## Drosophila melanogaster Aspartate--tRNA ligase, cytoplasmic (AspRS)

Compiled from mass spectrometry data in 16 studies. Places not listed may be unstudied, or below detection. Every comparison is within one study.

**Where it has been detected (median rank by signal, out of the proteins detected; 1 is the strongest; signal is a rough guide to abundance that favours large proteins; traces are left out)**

• S2 cells | no. 250 of 1400 (1 study)
• S2 cells (Drosophila melanogaster with Cricket paralysis virus) | no. 260 of 1400 (1 study)
• midgut | no. 300 of 1400 (2 studies, 180 to 430)
• flight muscle | no. 390 of 2200 (1 study)
• whole body | no. 620 of 4300 (2 studies, 210 to 1000)
• testis | no. 780 of 5700 (1 study)
• prepupa | no. 860 of 6900 (1 study)
• larva | no. 860 of 5100 (2 studies, 790 to 940)
• trachea | no. 350 of 700 (1 study)
• embryo | no. 610 of 1600 (1 study)
• head | no. 1400 of 5100 (2 studies, 1300 to 1500)

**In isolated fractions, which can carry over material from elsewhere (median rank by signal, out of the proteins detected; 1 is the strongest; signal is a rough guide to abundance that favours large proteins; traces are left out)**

• Kc167 cells, nucleus | no. 390 of 3600 (1 study)

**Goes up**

• P. entomophila infection (16 h) vs uninfected — dissected guts of adult female Drosophila melanogaster — 1.9x (n=5)

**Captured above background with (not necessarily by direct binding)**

• formaldehyde crosslinked vs non-crosslinked — oligo-dT polyA+ RNA pull-downs from Drosophila S2 cells — 9.3x (n=3)
• double-stranded ISD vs single-stranded ISD DNA — nucleic acid affinity pull-downs from lysates of Drosophila melanogaster S2 cells — 5.1x (n=3)

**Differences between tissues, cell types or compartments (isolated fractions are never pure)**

• jump muscle vs flight muscle — Drosophila melanogaster — 1.9x lower (n=2)